Title: Glycine max 40S ribosomal protein S18 (GLYMA_10G224200) [A0A0R0I7V5]

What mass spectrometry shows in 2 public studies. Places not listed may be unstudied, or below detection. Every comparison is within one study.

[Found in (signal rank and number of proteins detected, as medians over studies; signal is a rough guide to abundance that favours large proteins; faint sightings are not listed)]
radicle  #150 of 3100 (1 study)
tofu  #270 of 1300 (1 study)
miso (microbial community with Glycine max)  #350 of 1200 (1 study)
tempeh (microbial community with Glycine max)  #420 of 1100 (1 study)